**CHMP2B, Charged multivesicular body protein 2b, Gallus gallus**

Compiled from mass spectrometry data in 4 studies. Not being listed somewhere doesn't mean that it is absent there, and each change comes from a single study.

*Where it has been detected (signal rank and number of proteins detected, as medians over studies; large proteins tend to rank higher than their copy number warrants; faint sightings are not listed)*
brain — no. 3200 of 6300 (1 study)
chondrogenic micromass culture — no. 3100 of 5900 (1 study)
DT40 cells — no. 3500 of 6100 (1 study)

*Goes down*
day 15 vs day 1 of chondrogenic culture [chondrogenic micromass cultures from chicken embryonic limb bud chondroprogenitor cells]: 4.1x (n=3)
day 6 vs day 1 of chondrogenic culture [chondrogenic micromass cultures from chicken embryonic limb bud chondroprogenitor cells]: 5x (n=3)

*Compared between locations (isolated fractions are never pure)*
migrasomes (collagen) vs cell body [Gallus gallus embryo cells]: 1.5x lower (n=3)
migrasomes (trypsin) vs cell body [Gallus gallus embryo cells]: 1.6x lower (n=2)